== PRA1, pH-regulated antigen PRA1, Candida albicans ==

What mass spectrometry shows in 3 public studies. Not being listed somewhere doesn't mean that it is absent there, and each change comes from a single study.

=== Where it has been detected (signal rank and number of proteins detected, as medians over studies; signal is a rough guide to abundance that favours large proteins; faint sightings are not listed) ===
- cultured cells  no. 1500 of 3300 (1 study)
- bone marrow-derived macrophages (Mus musculus with Candida albicans)  no. 3900 of 9300 (1 study)

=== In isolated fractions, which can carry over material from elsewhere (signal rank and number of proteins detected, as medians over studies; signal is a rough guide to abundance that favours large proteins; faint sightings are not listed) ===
- biofilm, extracellular vesicles  no. 5 of 400 (1 study)

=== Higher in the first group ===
- Lee medium vs YNB minimal medium — Candida albicans SC5314 cells — 76-fold (n=4)